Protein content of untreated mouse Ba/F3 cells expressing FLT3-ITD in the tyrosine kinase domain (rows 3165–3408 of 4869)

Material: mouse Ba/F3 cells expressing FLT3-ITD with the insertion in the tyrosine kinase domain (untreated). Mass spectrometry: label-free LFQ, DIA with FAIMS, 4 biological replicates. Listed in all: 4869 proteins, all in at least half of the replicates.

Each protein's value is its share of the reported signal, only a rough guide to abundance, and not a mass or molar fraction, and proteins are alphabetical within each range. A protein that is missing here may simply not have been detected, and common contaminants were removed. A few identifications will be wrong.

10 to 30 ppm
1600014C10Rik (Protein C19orf12 homolog); Abcf3 (ATP-binding cassette sub-family F member 3); Acad11 (Acyl-CoA dehydrogenase family member 11); Acbd6 (Acyl-CoA-binding domain-containing protein 6); Acp6 (Lysophosphatidic acid phosphatase type 6); Alkbh3 (Alpha-ketoglutarate-dependent dioxygenase alkB homolog 3); Anp32e (Acidic leucine-rich nuclear phosphoprotein 32 family member E); Ap1g2 (AP-1 complex subunit gamma-like 2); Apip (Methylthioribulose-1-phosphate dehydratase); Appl2 (DCC-interacting protein 13-beta); Arhgap25 (Rho GTPase-activating protein 25); Arhgap30 (Rho GTPase-activating protein 30).
Arhgef7 (Rho guanine nucleotide exchange factor 7); Arid1b (AT-rich interactive domain-containing protein 1B); Arl6ip4 (ADP-ribosylation factor-like protein 6-interacting protein 4); B4galt1 (Beta-1,4-galactosyltransferase 1); Bckdk (Branched-chain alpha-ketoacid dehydrogenase kinase); Brd8 (Bromodomain-containing protein 8); Card9 (Caspase recruitment domain-containing protein 9); Carhsp1 (Calcium-regulated heat stable protein 1); Carnmt1 (Carnosine N-methyltransferase); Casp2 (Caspase-2); Ccdc43 (Coiled-coil domain-containing protein 43); Ccnb1 (G2/mitotic-specific cyclin-B1).
Cdc123 (Translation initiation factor eIF2 assembly protein); Cdk5rap2 (CDK5 regulatory subunit-associated protein 2); Cdkn2aip (CDKN2A-interacting protein); Chd1l (Chromodomain-helicase-DNA-binding protein 1-like); Chtf18 (Chromosome transmission fidelity protein 18 homolog); Chuk (Inhibitor of nuclear factor kappa-B kinase subunit alpha); Ciao3 (Cytosolic iron-sulfur assembly component 3); Cnot7 (CCR4-NOT transcription complex subunit 7); Cog6 (Conserved oligomeric Golgi complex subunit 6); Cog7 (Conserved oligomeric Golgi complex subunit 7); Copz1 (Coatomer subunit zeta-1); Coq6 (Ubiquinone biosynthesis monooxygenase COQ6, mitochondrial).
Cr1l (Complement component receptor 1-like protein); Csnk1d (Casein kinase I isoform delta); Csta3 (Cystatin A family member 3); Ctdspl2 (CTD small phosphatase-like protein 2); Custos (Protein CUSTOS); Dag1 (Dystroglycan 1); Dcakd (Dephospho-CoA kinase domain-containing protein); Dcp2 (m7GpppN-mRNA hydrolase); Dhps (Deoxyhypusine synthase); Dhx33 (ATP-dependent RNA helicase DHX33); Dnmbp (Dynamin-binding protein); Dok1 (Docking protein 1).
Dpcd (Protein DPCD); Dph1 (2-(3-amino-3-carboxypropyl)histidine synthase subunit 1); Dr1 (Protein Dr1); Dyrk1a (Dual specificity tyrosine-phosphorylation-regulated kinase 1A); E2f4 (Transcription factor E2F4); Eef1akmt1 (EEF1A lysine methyltransferase 1); Efr3a (Protein EFR3 homolog A); Egfl7 (Epidermal growth factor-like protein 7); Emc2 (ER membrane protein complex subunit 2); Enpp4 (Bis(5'-adenosyl)-triphosphatase enpp4); Ep300 (Histone acetyltransferase p300); Eral1 (GTPase Era, mitochondrial).
Ergic2 (Endoplasmic reticulum-Golgi intermediate compartment protein 2); Eri3 (ERI1 exoribonuclease 3); Erlec1 (Endoplasmic reticulum lectin 1); Etv6 (Transcription factor ETV6); Exoc3 (Exocyst complex component 3); Exosc2 (Exosome complex component RRP4); Fam111a (Serine protease FAM111A); Fcsk (L-fucose kinase); Fgfr1op2 (FGFR1 oncogene partner 2 homolog); Fpgs (Folylpolyglutamate synthase, mitochondrial); Fto (Alpha-ketoglutarate-dependent dioxygenase FTO); Gabpb1 (GA-binding protein subunit beta-1).
Gcc2 (GRIP and coiled-coil domain-containing protein 2); Gemin6 (Gem-associated protein 6); Gga2 (ADP-ribosylation factor-binding protein GGA2); Glmn (Glomulin); Gmpr (GMP reductase 1); Golim4 (Golgi integral membrane protein 4); Gpaa1 (GPI-anchor transamidase component GPAA1); Gpatch8 (G patch domain-containing protein 8); Gtf2a1 (Transcription initiation factor IIA subunit 1); Gtf3c4 (General transcription factor 3C polypeptide 4); Gtf3c5 (General transcription factor 3C polypeptide 5); Haus5 (HAUS augmin-like complex subunit 5).
Haus6 (HAUS augmin-like complex, subunit 6); Hbs1l (HBS1-like protein); Helz2 (3'-5' exoribonuclease HELZ2); Hemgn (Hemogen); Hnrnph3 (Heterogeneous nuclear ribonucleoprotein H3); Hpcal1 (Hippocalcin-like protein 1); Hps6 (BLOC-2 complex member HPS6); Irag2 (Inositol 1,4,5-triphosphate receptor associated 2); Irf2bp1 (Interferon regulatory factor 2-binding protein 1); Isg20l2 (Interferon-stimulated 20 kDa exonuclease-like 2); Iws1 (Protein IWS1 homolog); Kifbp (KIF-binding protein).
Kin (DNA/RNA-binding protein KIN17); Klhl22 (Kelch-like protein 22); Knstrn (Small kinetochore-associated protein); Ldah (Lipid droplet-associated hydrolase); Ldb1 (LIM domain-binding protein 1); Letmd1 (LETM1 domain-containing protein 1); Lias (Lipoyl synthase, mitochondrial); Lmtk2 (Serine/threonine-protein kinase LMTK2); Lrrc20 (Leucine-rich repeat-containing protein 20); Lsm8 (U6 snRNA-associated Sm-like protein LSm8); Man2a2 (Alpha-mannosidase 2x); Map2k7 (Dual specificity mitogen-activated protein kinase kinase 7).
Mapk9 (Mitogen-activated protein kinase 9); Marchf5 (E3 ubiquitin-protein ligase MARCHF5); Mcrip2 (MAPK regulated corepressor interacting protein 2); Med19 (Mediator of RNA polymerase II transcription subunit 19); Med23 (Mediator of RNA polymerase II transcription subunit 23); Med27 (Mediator of RNA polymerase II transcription subunit 27); Mepce (7SK snRNA methylphosphate capping enzyme); Mff (Mitochondrial fission factor); Mfge8 (Lactadherin); Mgat2 (Alpha-1,6-mannosyl-glycoprotein 2-beta-N-acetylglucosaminyltransferase); Mgmt (Methylated-DNA--protein-cysteine methyltransferase); Mlh1 (DNA mismatch repair protein Mlh1).
Mospd2 (Motile sperm domain-containing protein 2); Mrpl38 (Large ribosomal subunit protein mL38); Mrpl41 (Large ribosomal subunit protein mL41); Mrpl58 (Large ribosomal subunit protein mL62); Mrps11 (Small ribosomal subunit protein uS11m); Mrps25 (Small ribosomal subunit protein mS25); Mtmr12 (Myotubularin-related protein 12); Muc13 (Mucin-13); Nagpa (N-acetylglucosamine-1-phosphodiester alpha-N-acetylglucosaminidase); Napg (Gamma-soluble NSF attachment protein); Nat2 (Arylamine N-acetyltransferase 2); Nck1 (SH2/SH3 adapter protein Nck1).
Ndufb6 (NADH dehydrogenase [ubiquinone] 1 beta subcomplex subunit 6); Ndufs4 (NADH dehydrogenase [ubiquinone] iron-sulfur protein 4, mitochondrial); Nit1 (Deaminated glutathione amidase); Nol9 (Polynucleotide 5'-hydroxyl-kinase NOL9); Nom1 (Nucleolar MIF4G domain-containing protein 1); Nsmce4a (Non-structural maintenance of chromosomes element 4); Nup37 (Nucleoporin Nup37); Nusap1 (Nucleolar and spindle-associated protein 1); Orc4 (Origin recognition complex subunit 4); Osbpl3 (Oxysterol-binding protein); Pafah2 (Platelet-activating factor acetylhydrolase 2, cytoplasmic); Paxbp1 (PAX3- and PAX7-binding protein 1).
Pdzd11 (PDZ domain-containing protein 11); Pgm2l1 (Glucose 1,6-bisphosphate synthase); Phactr4 (Phosphatase and actin regulator 4); Pi4k2a (Phosphatidylinositol 4-kinase type 2-alpha); Pik3r4 (Phosphoinositide 3-kinase regulatory subunit 4); Pld4 (5'-3' exonuclease PLD4); Plin2 (Perilipin-2); Plxdc2 (Plexin domain-containing protein 2); Pms1 (PMS1 homolog 1, mismatch repair system component); Ppcs (Phosphopantothenate--cysteine ligase); Ppfia1 (Ppfia1 protein); Ppfibp1 (Liprin-beta-1).
Ppil1 (Peptidyl-prolyl cis-trans isomerase-like 1); Ppp1r9b (Neurabin-2); Ppp4r1 (Serine/threonine-protein phosphatase 4 regulatory subunit 1); Prex1 (Phosphatidylinositol 3,4,5-trisphosphate-dependent Rac exchanger 1 protein); Prmt9 (Protein arginine N-methyltransferase 9); Prpf18 (Pre-mRNA-splicing factor 18); Ptgr2 (Prostaglandin reductase 2); Ptp4a2 (Protein tyrosine phosphatase type IVA 2); Pycr1 (Pyrroline-5-carboxylate reductase 1, mitochondrial); Q8C5K5 (Uncharacterized protein CXorf38 homolog); Qrich1 (Transcriptional regulator QRICH1); Qtrt2 (Queuine tRNA-ribosyltransferase accessory subunit 2).
R3hdm1 (R3H domain containing 1); Rab4b (Ras-related protein Rab-4B); Rabep2 (Rab GTPase-binding effector protein 2); Rabif (Guanine nucleotide exchange factor MSS4); Raf1 (RAF proto-oncogene serine/threonine-protein kinase); Ranbp17 (Ran-binding protein 17); Rbck1 (RanBP-type and C3HC4-type zinc finger-containing protein 1); Rbm19 (Probable RNA-binding protein 19); Rbm33 (RNA-binding protein 33); Rbm34 (RNA-binding protein 34); Rbm7 (RNA-binding protein 7); Recql (ATP-dependent DNA helicase Q1).
Reps1 (RalBP1-associated Eps domain-containing protein 1); Rgs19 (Regulator of G-protein signaling 19); Rin3 (Ras and Rab interactor 3); Rnf25 (E3 ubiquitin-protein ligase RNF25); Rnf31 (E3 ubiquitin-protein ligase RNF31); rp9 (Retinitis pigmentosa 9 protein homolog); Runx1 (Runt-related transcription factor 1); S100a13 (Protein S100-A13); Sec14l2 (SEC14-like protein 2); Sh3gl1 (Endophilin-A2); Sh3glb1 (Endophilin-B1); Slc9a1 (Sodium/hydrogen exchanger 1).
Smg1 (Serine/threonine-protein kinase SMG1); Snf8 (Vacuolar-sorting protein SNF8); Snx4 (Sorting nexin-4); Soat1 (Sterol O-acyltransferase 1); Ssr3 (Translocon-associated protein subunit gamma); Stim2 (Stromal interaction molecule 2); Stx8 (Syntaxin-8); Stxbp3 (Syntaxin-binding protein 3); Sumf1 (Formylglycine-generating enzyme); Suox (Sulfite oxidase, mitochondrial); Surf6 (Surfeit locus protein 6); Syne1 (Nesprin-1).
Synj1 (Synaptojanin-1); Tacc3 (Transforming acidic coiled-coil-containing protein 3); Taf4 (TATA-box binding protein associated factor 4); Taf5 (Transcription initiation factor TFIID subunit 5); Taf6 (Transcription initiation factor TFIID subunit 6); Thg1l (Probable tRNA(His) guanylyltransferase); Thtpa (Thiamine-triphosphatase); Timm21 (Mitochondrial import inner membrane translocase subunit Tim21); Tkfc (Triokinase/FMN cyclase); Tmed7 (Transmembrane emp24 domain-containing protein 7); Tom1 (Target of Myb1 membrane trafficking protein); Trip4 (Activating signal cointegrator 1).
Trmt10c (tRNA methyltransferase 10 homolog C); Trmt11 (tRNA (guanine(10)-N(2))-methyltransferase TRMT11); Tssc4 (U5 small nuclear ribonucleoprotein TSSC4); Tubgcp4 (Gamma-tubulin complex component 4); Txnip (Thioredoxin-interacting protein); Tyw1 (S-adenosyl-L-methionine-dependent tRNA 4-demethylwyosine synthase TYW1); Ube2f (NEDD8-conjugating enzyme UBE2F); Ube2h (Ubiquitin-conjugating enzyme E2 H); Upf3b (UPF3 regulator of nonsense transcripts homolog B (yeast)); Usp16 (Ubiquitin carboxyl-terminal hydrolase 16); Utp11 (Probable U3 small nucleolar RNA-associated protein 11); Vps50 (Syndetin).
Vps53 (Vacuolar protein sorting-associated protein 53 homolog); Vti1a (Vesicle transport through interaction with t-SNAREs homolog 1A); Vwa8 (von Willebrand factor A domain-containing protein 8); Wars2 (Tryptophan--tRNA ligase, mitochondrial); Wasf2 (Actin-binding protein WASF2); Washc1 (WASH complex subunit 1); Wdr37 (WD repeat-containing protein 37); Wdr6 (tRNA (34-2'-O)-methyltransferase regulator WDR6); Wiz (Protein Wiz); Wtap (Pre-mRNA-splicing regulator WTAP); Yars2 (Tyrosine--tRNA ligase, mitochondrial); Yipf5 (Protein YIPF5).
Zfpl1 (Zinc finger protein-like 1); Zmym4 (Zinc finger MYM-type protein 4); Zwilch (Protein zwilch homolog); Zwint (Outer kinetochore KNL1 complex subunit ZWINT).